# PC 32:5

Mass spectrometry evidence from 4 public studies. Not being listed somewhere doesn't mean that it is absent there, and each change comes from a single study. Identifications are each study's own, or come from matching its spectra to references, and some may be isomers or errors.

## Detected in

- Huh-7 Lok cells (Homo sapiens) [1 study]
- blood plasma (Homo sapiens) [1 study]
- white adipose tissue (Homo sapiens) [1 study]
- kidney (Mus musculus) [1 study]